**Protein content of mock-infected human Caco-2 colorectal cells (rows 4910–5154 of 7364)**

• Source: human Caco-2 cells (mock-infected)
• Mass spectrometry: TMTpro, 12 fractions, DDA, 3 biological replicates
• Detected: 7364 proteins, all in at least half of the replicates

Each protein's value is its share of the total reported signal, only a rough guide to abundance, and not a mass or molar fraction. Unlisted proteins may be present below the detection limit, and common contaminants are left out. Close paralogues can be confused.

• Calcium uniporter regulatory subunit MCUb, mitochondrial (MCUB) [Q9NWR8]: 9.3 ppm
• StAR-related lipid transfer protein 9 (STARD9) [Q9P2P6]: 9.3 ppm
• Outer kinetochore KNL1 complex subunit ZWINT (ZWINT) [O95229]: 9.2 ppm
• Interleukin-1 receptor antagonist protein (IL1RN) [P18510]: 9.2 ppm
• Geminin (GMNN) [O75496]: 9.2 ppm
• Synaptojanin-2 (SYNJ2) [O15056]: 9.2 ppm
• Unconventional myosin-XIX (MYO19) [Q96H55]: 9.2 ppm
• Polyamine-modulated factor 1 (PMF1) [Q6P1K2]: 9.2 ppm
• Eukaryotic translation initiation factor 4E transporter (EIF4ENIF1) [Q9NRA8]: 9.2 ppm
• Zinc finger protein 24 (ZNF24) [P17028]: 9.2 ppm
• BH3-interacting domain death agonist (BID) [P55957]: 9.2 ppm
• CTD small phosphatase-like protein (CTDSPL) [O15194]: 9.2 ppm
• SWI/SNF-related matrix-associated actin-dependent regulator of chromatin subfamily A-like protein 1 (SMARCAL1) [Q9NZC9]: 9.1 ppm
• TBC1 domain family member 8 (TBC1D8) [O95759]: 9.1 ppm
• SH3 domain-binding protein 5-like (SH3BP5L) [Q7L8J4]: 9.1 ppm
• Trypsin-3 (PRSS3) [P35030]: 9.1 ppm
• Zinc finger protein 22 (ZNF22) [P17026]: 9.1 ppm
• Ras GTPase-activating protein nGAP (RASAL2) [Q9UJF2]: 9.1 ppm
• Ly6/PLAUR domain-containing protein 3 (LYPD3) [O95274]: 9.1 ppm
• Glycolipid transfer protein (GLTP) [Q9NZD2]: 9.1 ppm
• Collagen alpha-1(VI) chain (COL6A1) [P12109]: 9 ppm
• Large ribosomal subunit protein mL51 (MRPL51) [Q4U2R6]: 9 ppm
• Regucalcin (RGN) [Q15493]: 9 ppm
• Protein KTI12 homolog (KTI12) [Q96EK9]: 9 ppm
• Zinc finger protein 346 (ZNF346) [Q9UL40]: 9 ppm
• Integrator complex subunit 11 (INTS11) [Q5TA45]: 9 ppm
• AP-1 complex-associated regulatory protein (AP1AR) [Q63HQ0]: 9 ppm
• GATOR2 complex protein WDR59 (WDR59) [Q6PJI9]: 9 ppm
• N(4)-(beta-N-acetylglucosaminyl)-L-asparaginase (AGA) [P20933]: 9 ppm
• Armadillo repeat-containing protein 1 (ARMC1) [Q9NVT9]: 9 ppm
• INO80 complex subunit C (INO80C) [Q6PI98]: 8.9 ppm
• Rho GTPase-activating protein 28 (ARHGAP28) [Q9P2N2]: 8.9 ppm
• ER degradation-enhancing alpha-mannosidase-like protein 3 (EDEM3) [Q9BZQ6]: 8.9 ppm
• Solute carrier family 38 member 10 (SLC38A10) [Q9HBR0]: 8.9 ppm
• Neural cell adhesion molecule L1 (L1CAM) [P32004]: 8.9 ppm
• Transcription factor MafK (MAFK) [O60675]: 8.9 ppm
• Zinc finger CCHC domain-containing protein 9 (ZCCHC9) [Q8N567]: 8.9 ppm
• Gap junction alpha-1 protein (GJA1) [P17302]: 8.9 ppm
• ER membrane protein complex subunit 5 (MMGT1) [Q8N4V1]: 8.9 ppm
• Centrin-3 (CETN3) [O15182]: 8.8 ppm
• 1-acylglycerol-3-phosphate O-acyltransferase ABHD5 (ABHD5) [Q8WTS1]: 8.8 ppm
• Tripartite motif-containing protein 3 (TRIM3) [O75382]: 8.8 ppm
• Formin-like protein 2 (FMNL2) [Q96PY5]: 8.8 ppm
• tRNA (32-2'-O)-methyltransferase regulator THADA (THADA) [Q6YHU6]: 8.8 ppm
• Transcription initiation factor IIA subunit 1 (GTF2A1) [P52655]: 8.8 ppm
• Large ribosomal subunit protein uL10m (MRPL10) [Q7Z7H8]: 8.8 ppm
• Ceramide synthase 6 (CERS6) [Q6ZMG9]: 8.8 ppm
• Rho GTPase-activating protein 29 (ARHGAP29) [Q52LW3]: 8.8 ppm
• Metalloproteinase inhibitor 1 (TIMP1) [P01033]: 8.8 ppm
• Huntingtin-interacting protein 1 (HIP1) [O00291]: 8.8 ppm
• ADP-ribosylation factor-like protein 6-interacting protein 4 (ARL6IP4) [Q66PJ3]: 8.8 ppm
• Macrophage-stimulating protein receptor (MST1R) [Q04912]: 8.7 ppm
• Serine/threonine-protein kinase 38-like (STK38L) [Q9Y2H1]: 8.7 ppm
• Myelin regulatory factor (MYRF) [Q9Y2G1]: 8.7 ppm
• SH3 domain-binding protein 4 (SH3BP4) [Q9P0V3]: 8.7 ppm
• Claudin domain-containing protein 1 (CLDND1) [Q9NY35]: 8.7 ppm
• Formylglycine-generating enzyme (SUMF1) [Q8NBK3]: 8.7 ppm
• Phosphatidate phosphatase LPIN3 (LPIN3) [Q9BQK8]: 8.7 ppm
• Coiled-coil domain-containing protein 90B, mitochondrial (CCDC90B) [Q9GZT6]: 8.7 ppm
• Protein zyg-11 homolog B (ZYG11B) [Q9C0D3]: 8.7 ppm
• KH homology domain-containing protein 4 (KHDC4) [Q7Z7F0]: 8.7 ppm
• Deoxyhypusine synthase (DHPS) [P49366]: 8.7 ppm
• Active breakpoint cluster region-related protein (ABR) [Q12979]: 8.7 ppm
• Delta(14)-sterol reductase TM7SF2 (TM7SF2) [O76062]: 8.7 ppm
• Zinc finger protein 444 (ZNF444) [Q8N0Y2]: 8.7 ppm
• Sodium-coupled neutral amino acid transporter 4 (SLC38A4) [Q969I6]: 8.7 ppm
• RNA-binding protein Musashi homolog 1 (MSI1) [O43347]: 8.7 ppm
• Transcription initiation factor TFIID subunit 7 (TAF7) [Q15545]: 8.7 ppm
• Metal cation symporter ZIP8 (SLC39A8) [Q9C0K1]: 8.7 ppm
• WD repeat-containing protein 44 (WDR44) [Q5JSH3]: 8.7 ppm
• Protein canopy homolog 4 (CNPY4) [Q8N129]: 8.7 ppm
• E3 ISG15--protein ligase HERC5 (HERC5) [Q9UII4]: 8.7 ppm
• POTE ankyrin domain family member J (POTEJ) [P0CG39]: 8.6 ppm
• Hepatocyte nuclear factor 3-alpha (FOXA1) [P55317]: 8.6 ppm
• Lon protease homolog 2, peroxisomal (LONP2) [Q86WA8]: 8.6 ppm
• Phenazine biosynthesis-like domain-containing protein (PBLD) [P30039]: 8.6 ppm
• RAF proto-oncogene serine/threonine-protein kinase (RAF1) [P04049]: 8.6 ppm
• DEP domain-containing mTOR-interacting protein (DEPTOR) [Q8TB45]: 8.6 ppm
• UBX domain-containing protein 6 (UBXN6) [Q9BZV1]: 8.6 ppm
• Thioredoxin reductase-like selenoprotein T (SELENOT) [P62341]: 8.6 ppm
• DnaJ homolog subfamily B member 14 (DNAJB14) [Q8TBM8]: 8.6 ppm
• Dymeclin (DYM) [Q7RTS9]: 8.6 ppm
• RELT-like protein 1 (RELL1) [Q8IUW5]: 8.6 ppm
• Protein DPCD (DPCD) [Q9BVM2]: 8.6 ppm
• Testis-expressed protein 2 (TEX2) [Q8IWB9]: 8.6 ppm
• Protein FAM98C (FAM98C) [Q17RN3]: 8.6 ppm
• Vacuolar ATPase assembly protein VMA22 (VMA22) [Q96NT0]: 8.6 ppm
• Prenylcysteine oxidase 1-like (PCYOX1L) [Q8NBM8]: 8.5 ppm
• Adaptin ear-binding coat-associated protein 2 (NECAP2) [Q9NVZ3]: 8.5 ppm
• ATP-dependent RNA helicase DHX33 (DHX33) [Q9H6R0]: 8.5 ppm
• Tyrosine-protein kinase Mer (MERTK) [Q12866]: 8.5 ppm
• FLYWCH family member 2 (FLYWCH2) [Q96CP2]: 8.5 ppm
• Nischarin (NISCH) [Q9Y2I1]: 8.5 ppm
• Protein FAM118A (FAM118A) [Q9NWS6]: 8.5 ppm
• rRNA-processing protein UTP23 homolog (UTP23) [Q9BRU9]: 8.5 ppm
• tRNA (guanine-N(7)-)-methyltransferase (METTL1) [Q9UBP6]: 8.5 ppm
• Ragulator complex protein LAMTOR4 (LAMTOR4) [Q0VGL1]: 8.5 ppm
• USP6 N-terminal-like protein (USP6NL) [Q92738]: 8.5 ppm
• Phosphorylase b kinase regulatory subunit alpha, skeletal muscle isoform (PHKA1) [P46020]: 8.5 ppm
• PWWP domain-containing protein 2A (PWWP2A) [Q96N64]: 8.5 ppm
• Cytosolic arginine sensor for mTORC1 subunit 2 (CASTOR2) [A6NHX0]: 8.5 ppm
• Prefoldin subunit 5 (PFDN5) [Q99471]: 8.5 ppm
• Protein adenylyltransferase SelO, mitochondrial (SELENOO) [Q9BVL4]: 8.5 ppm
• Breast cancer metastasis-suppressor 1-like protein (BRMS1L) [Q5PSV4]: 8.5 ppm
• Inhibitor of growth protein 1 (ING1) [Q9UK53]: 8.4 ppm
• Pre-mRNA-splicing factor 38B (PRPF38B) [Q5VTL8]: 8.4 ppm
• SHC-transforming protein 1 (SHC1) [P29353]: 8.4 ppm
• Complex I intermediate-associated protein 30, mitochondrial (NDUFAF1) [Q9Y375]: 8.4 ppm
• DNA-directed RNA polymerase II subunit RPB9 (POLR2I) [P36954]: 8.4 ppm
• Zinc finger and BTB domain-containing protein 7A (ZBTB7A) [O95365]: 8.4 ppm
• Guanylate kinase (GUK1) [Q16774]: 8.4 ppm
• Adhesion G-protein coupled receptor G6 (ADGRG6) [Q86SQ4]: 8.4 ppm
• Tapasin (TAPBP) [O15533]: 8.4 ppm
• 2-oxoglutarate and iron-dependent oxygenase domain-containing protein 3 (OGFOD3) [Q6PK18]: 8.4 ppm
• Nectin-3 (NECTIN3) [Q9NQS3]: 8.4 ppm
• PTB domain-containing engulfment adapter protein 1 (GULP1) [Q9UBP9]: 8.4 ppm
• Tetratricopeptide repeat protein 13 (TTC13) [Q8NBP0]: 8.4 ppm
• Pleckstrin-2 (PLEK2) [Q9NYT0]: 8.4 ppm
• Oxidoreductase NAD-binding domain-containing protein 1 (OXNAD1) [Q96HP4]: 8.4 ppm
• DNA-binding protein REPIN1 (REPIN1) [Q9BWE0]: 8.3 ppm
• Mitogen-activated protein kinase 8 (MAPK8) [P45983]: 8.3 ppm
• Fermitin family homolog 1 (FERMT1) [Q9BQL6]: 8.3 ppm
• NTF2-related export protein 1 (NXT1) [Q9UKK6]: 8.3 ppm
• Phosphatidate cytidylyltransferase 2 (CDS2) [O95674]: 8.3 ppm
• Ribosomal RNA processing protein 36 homolog (RRP36) [Q96EU6]: 8.3 ppm
• Mitochondrial import inner membrane translocase subunit Tim17-A (TIMM17A) [Q99595]: 8.3 ppm
• SH3 and multiple ankyrin repeat domains protein 2 (SHANK2) [Q9UPX8]: 8.3 ppm
• YEATS domain-containing protein 2 (YEATS2) [Q9ULM3]: 8.3 ppm
• Phosphatase and actin regulator 4 (PHACTR4) [Q8IZ21]: 8.3 ppm
• Protein spinster homolog 1 (SPNS1) [Q9H2V7]: 8.3 ppm
• Fibulin-1 (FBLN1) [P23142]: 8.3 ppm
• CCAAT/enhancer-binding protein beta (CEBPB) [P17676]: 8.3 ppm
• Atypical kinase COQ8A, mitochondrial (COQ8A) [Q8NI60]: 8.2 ppm
• DNA-3-methyladenine glycosylase (MPG) [P29372]: 8.2 ppm
• FHF complex subunit HOOK-interacting protein 1B (FHIP1B) [Q8N612]: 8.2 ppm
• DNA-directed RNA polymerase II subunit RPB11-a (POLR2J) [P52435]: 8.2 ppm
• Rap guanine nucleotide exchange factor 6 (RAPGEF6) [Q8TEU7]: 8.2 ppm
• WD repeat-containing protein 81 (WDR81) [Q562E7]: 8.2 ppm
• Probable N-acetyltransferase 14 (NAT14) [Q8WUY8]: 8.2 ppm
• Cationic amino acid transporter 2 (SLC7A2) [P52569]: 8.2 ppm
• Sperm-associated antigen 5 (SPAG5) [Q96R06]: 8.2 ppm
• 52 kDa repressor of the inhibitor of the protein kinase (THAP12) [O43422]: 8.2 ppm
• Rho guanine nucleotide exchange factor 5 (ARHGEF5) [Q12774]: 8.2 ppm
• Coiled-coil domain-containing protein 127 (CCDC127) [Q96BQ5]: 8.2 ppm
• Dr1-associated corepressor (DRAP1) [Q14919]: 8.2 ppm
• TOM1-like protein 2 (TOM1L2) [Q6ZVM7]: 8.2 ppm
• Pleckstrin homology domain-containing family A member 1 (PLEKHA1) [Q9HB21]: 8.2 ppm
• Nucleoside diphosphate kinase, mitochondrial (NME4) [O00746]: 8.1 ppm
• Unconventional myosin-Vc (MYO5C) [Q9NQX4]: 8.1 ppm
• Rho family-interacting cell polarization regulator 1 (RIPOR1) [Q6ZS17]: 8.1 ppm
• Nuclear receptor coactivator 6 (NCOA6) [Q14686]: 8.1 ppm
• Zinc transporter 6 (SLC30A6) [Q6NXT4]: 8.1 ppm
• Forkhead box protein P1 (FOXP1) [Q9H334]: 8.1 ppm
• Protein tweety homolog 3 (TTYH3) [Q9C0H2]: 8.1 ppm
• ATP synthase peripheral stalk subunit F6, mitochondrial (ATP5PF) [P18859]: 8.1 ppm
• NOP protein chaperone 1 (NOPCHAP1) [Q8N5I9]: 8.1 ppm
• Phosphatase and actin regulator 2 (PHACTR2) [O75167]: 8.1 ppm
• RB1-inducible coiled-coil protein 1 (RB1CC1) [Q8TDY2]: 8.1 ppm
• Gasdermin-E (GSDME) [O60443]: 8.1 ppm
• Arylamine N-acetyltransferase 1 (NAT1) [P18440]: 8.1 ppm
• Bone marrow stromal antigen 2 (BST2) [Q10589]: 8.1 ppm
• Ras-related protein Rab-27B (RAB27B) [O00194]: 8 ppm
• Lysine-specific demethylase RSBN1L (RSBN1L) [Q6PCB5]: 8 ppm
• PHD finger protein 10 (PHF10) [Q8WUB8]: 8 ppm
• Ras-related protein Rab-33B (RAB33B) [Q9H082]: 8 ppm
• E3 ubiquitin-protein ligase HECTD3 (HECTD3) [Q5T447]: 8 ppm
• Guanine deaminase (GDA) [Q9Y2T3]: 8 ppm
• Glucocorticoid modulatory element-binding protein 2 (GMEB2) [Q9UKD1]: 8 ppm
• PDZ domain-containing protein 8 (PDZD8) [Q8NEN9]: 8 ppm
• Alkaline phosphatase, germ cell type (ALPG) [P10696]: 8 ppm
• RING finger and SPRY domain-containing protein 1 (RSPRY1) [Q96DX4]: 8 ppm
• Biogenesis of lysosome-related organelles complex 1 subunit 3 (BLOC1S3) [Q6QNY0]: 8 ppm
• Ataxin-7-like protein 3B (ATXN7L3B) [Q96GX2]: 8 ppm
• DIS3-like exonuclease 2 (DIS3L2) [Q8IYB7]: 8 ppm
• Late secretory pathway protein AVL9 homolog (AVL9) [Q8NBF6]: 8 ppm
• Caspase-9 (CASP9) [P55211]: 8 ppm
• G protein-coupled receptor kinase 6 (GRK6) [P43250]: 7.9 ppm
• Mothers against decapentaplegic homolog 3 (SMAD3) [P84022]: 7.9 ppm
• m7GpppN-mRNA hydrolase (DCP2) [Q8IU60]: 7.9 ppm
• Charged multivesicular body protein 7 (CHMP7) [Q8WUX9]: 7.9 ppm
• SLIT-ROBO Rho GTPase-activating protein 2 (SRGAP2) [O75044]: 7.9 ppm
• Uncharacterized protein NKAPD1 (NKAPD1) [Q6ZUT1]: 7.9 ppm
• Microspherule protein 1 (MCRS1) [Q96EZ8]: 7.9 ppm
• Prostaglandin reductase 3 (PTGR3) [Q8N4Q0]: 7.9 ppm
• Mitochondrial dynamics protein MIEF1 (MIEF1) [Q9NQG6]: 7.9 ppm
• Tetraspanin-4 (TSPAN4) [O14817]: 7.9 ppm
• Sulfotransferase 1A4 (SULT1A4) [P0DMN0]: 7.9 ppm
• rRNA-processing protein FCF1 homolog (FCF1) [Q9Y324]: 7.9 ppm
• NADH dehydrogenase [ubiquinone] iron-sulfur protein 7, mitochondrial (NDUFS7) [O75251]: 7.9 ppm
• S-adenosyl-L-methionine-dependent tRNA 4-demethylwyosine synthase TYW1 (TYW1) [Q9NV66]: 7.9 ppm
• Carbonic anhydrase 13 (CA13) [Q8N1Q1]: 7.9 ppm
• Zinc finger protein 644 (ZNF644) [Q9H582]: 7.9 ppm
• Copine-7 (CPNE7) [Q9UBL6]: 7.9 ppm
• Phospholipid-transporting ATPase IC (ATP8B1) [O43520]: 7.9 ppm
• Probable proline--tRNA ligase, mitochondrial (PARS2) [Q7L3T8]: 7.9 ppm
• Death domain-associated protein 6 (DAXX) [Q9UER7]: 7.9 ppm
• Kinesin light chain 3 (KLC3) [Q6P597]: 7.9 ppm
• DDB1- and CUL4-associated factor 8 (DCAF8) [Q5TAQ9]: 7.9 ppm
• Protein-S-isoprenylcysteine O-methyltransferase (ICMT) [O60725]: 7.9 ppm
• Ribonuclease H1 (RNASEH1) [O60930]: 7.8 ppm
• Kinesin-like protein KIF1B (KIF1B) [O60333]: 7.8 ppm
• All trans-polyprenyl-diphosphate synthase PDSS2 (PDSS2) [Q86YH6]: 7.8 ppm
• F-box/WD repeat-containing protein 11 (FBXW11) [Q9UKB1]: 7.8 ppm
• Zinc finger protein 652 (ZNF652) [Q9Y2D9]: 7.8 ppm
• tRNA N(3)-cytidine methyltransferase METTL2B (METTL2B) [Q6P1Q9]: 7.8 ppm
• NADP-dependent malic enzyme, mitochondrial (ME3) [Q16798]: 7.8 ppm
• ATP-binding cassette sub-family D member 1 (ABCD1) [P33897]: 7.8 ppm
• Tumor necrosis factor receptor superfamily member 3 (LTBR) [P36941]: 7.8 ppm
• Transcription termination factor 4, mitochondrial (MTERF4) [Q7Z6M4]: 7.8 ppm
• Uncharacterized protein FLJ45252 (Q6ZSR9): 7.8 ppm
• Mesoderm induction early response protein 1 (MIER1) [Q8N108]: 7.7 ppm
• tRNA pseudouridine(38/39) synthase (PUS3) [Q9BZE2]: 7.7 ppm
• Cochlin (COCH) [O43405]: 7.7 ppm
• tRNA (cytidine(32)/guanosine(34)-2'-O)-methyltransferase (FTSJ1) [Q9UET6]: 7.7 ppm
• Dedicator of cytokinesis protein 6 (DOCK6) [Q96HP0]: 7.7 ppm
• Cyclin-C (CCNC) [P24863]: 7.7 ppm
• Focadhesin (FOCAD) [Q5VW36]: 7.7 ppm
• Mucosa-associated lymphoid tissue lymphoma translocation protein 1 (MALT1) [Q9UDY8]: 7.7 ppm
• Dual specificity mitogen-activated protein kinase kinase 6 (MAP2K6) [P52564]: 7.7 ppm
• ADP-ribose glycohydrolase MACROD1 (MACROD1) [Q9BQ69]: 7.7 ppm
• Lysophosphatidylcholine acyltransferase 2 (LPCAT2) [Q7L5N7]: 7.7 ppm
• Erythroid differentiation-related factor 1 (EDRF1) [Q3B7T1]: 7.7 ppm
• Mitochondrial thiamine pyrophosphate carrier (SLC25A19) [Q9HC21]: 7.7 ppm
• Bifunctional heparan sulfate N-deacetylase/N-sulfotransferase 1 (NDST1) [P52848]: 7.7 ppm
• Upstream stimulatory factor 2 (USF2) [Q15853]: 7.7 ppm
• PHD and RING finger domain-containing protein 1 (PHRF1) [Q9P1Y6]: 7.7 ppm
• U6 snRNA-associated Sm-like protein LSm1 (LSM1) [O15116]: 7.7 ppm
• E3 ubiquitin-protein ligase MGRN1 (MGRN1) [O60291]: 7.7 ppm
• Peroxisomal biogenesis factor 19 (PEX19) [P40855]: 7.7 ppm
• Vacuolar protein sorting-associated protein 72 homolog (VPS72) [Q15906]: 7.6 ppm
• Armadillo-like helical domain-containing protein 3 (ARMH3) [Q5T2E6]: 7.6 ppm
• Integrator complex subunit 2 (INTS2) [Q9H0H0]: 7.6 ppm
• Zinc finger protein 703 (ZNF703) [Q9H7S9]: 7.6 ppm
• Cytochrome c oxidase assembly factor 1 homolog (COA1) [Q9GZY4]: 7.6 ppm
• Ataxin-1-like (ATXN1L) [P0C7T5]: 7.6 ppm
• NmrA-like family domain-containing protein 1 (NMRAL1) [Q9HBL8]: 7.6 ppm
• Upstream stimulatory factor 1 (USF1) [P22415]: 7.6 ppm
• Gasdermin-A (GSDMA) [Q96QA5]: 7.6 ppm
• NHL repeat-containing protein 2 (NHLRC2) [Q8NBF2]: 7.6 ppm
• Peroxisomal targeting signal 1 receptor (PEX5) [P50542]: 7.6 ppm
• Sentrin-specific protease 3 (SENP3) [Q9H4L4]: 7.6 ppm
• Sterol regulatory element-binding protein 2 (SREBF2) [Q12772]: 7.5 ppm
• HMG box transcription factor BBX (BBX) [Q8WY36]: 7.5 ppm
• Ubiquitin thioesterase OTUB2 (OTUB2) [Q96DC9]: 7.5 ppm
• Fibroblast growth factor receptor 2 (FGFR2) [P21802]: 7.5 ppm